Potassium channel subfamily K member 6 (Kcnk6) in Mus musculus [Q3TBV4]

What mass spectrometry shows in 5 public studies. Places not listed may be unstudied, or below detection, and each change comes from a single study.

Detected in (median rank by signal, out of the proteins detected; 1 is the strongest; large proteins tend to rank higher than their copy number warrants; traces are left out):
• splenic red pulp macrophages	#2600 of 6400 (1 study)
• liver-recruited macrophages	#2400 of 4600 (1 study)
• spinal cord macrophages	#3800 of 8400 (1 study)
• cultured microglia	#4000 of 7000 (1 study)
• IMG microglial cells	#5100 of 7300 (1 study)

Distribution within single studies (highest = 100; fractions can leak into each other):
• microglia 100, cultured microglia 37, BV-2 cells 5